**vha-19 (V-type proton ATPase subunit S1) in Caenorhabditis elegans**

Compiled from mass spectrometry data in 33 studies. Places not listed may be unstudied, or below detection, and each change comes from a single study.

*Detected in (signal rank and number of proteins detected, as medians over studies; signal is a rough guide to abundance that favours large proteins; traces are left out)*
intestine: #330 of 2100 (1 study)
adult worm: #460 of 2100 (1 study)
L4 larva: #630 of 3800 (2 studies, 400 to 860)
whole body: #780 of 5100 (8 studies, middle half 630 to 870)
young adult: #800 of 4900 (3 studies, 730 to 910)
gravid adult: #670 of 3400 (1 study)
whole organism: #870 of 4100 (6 studies, 700 to 1300)
whole animal: #920 of 4700 (4 studies, 790 to 1600)
larva: #1000 of 3300 (1 study)
embryo: #810 of 1900 (1 study)
whole worm: #740 of 1400 (1 study)
dauer larva: #1500 of 3100 (1 study)
gonad: #1500 of 2500 (1 study)

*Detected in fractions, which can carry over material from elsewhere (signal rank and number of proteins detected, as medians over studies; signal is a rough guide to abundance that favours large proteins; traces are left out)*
L4 larva, mitochondria: #250 of 5900 (1 study)
whole animal, polysomes: #410 of 2900 (1 study)
whole animal, insoluble fraction: #810 of 3900 (1 study)
whole-animal lysate, insoluble fraction: #730 of 2700 (1 study)

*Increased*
whole adult C. elegans worms | day 15 vs day 1 of adulthood, wild type | 1.9x (n=4)

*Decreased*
whole L1 larvae of Caenorhabditis elegans lin-52(n771) mutants | UV-B (60 mJ/cm2, 6 h) vs mock treatment | 1.6x (n=5)
whole adult C. elegans worms | daf-2(e1370) vs wild type, both at day 15 of adulthood | 1.6x (n=4)

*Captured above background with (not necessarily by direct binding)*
TurboID proximity-labelling pull-downs from adult Caenorhabditis elegans | TurboID::PRG-1 pull-down vs TurboID::PIE-1 3'UTR control | 3.3x (n=3)
anti-GFP immunoprecipitates from Caenorhabditis elegans animals | ENDU-2::EGFP pull-down vs control pull-down | quantified only in ENDU-2 IP (n=2)

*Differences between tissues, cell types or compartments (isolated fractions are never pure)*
Caenorhabditis elegans | gonad vs intestine, single-worm tissue | 19x lower (n=6)
Caenorhabditis elegans | gonad vs intestine, tissue pooled from five worms | 25x lower (n=4)
Caenorhabditis elegans | gonad vs intestine | 19x lower (n=3)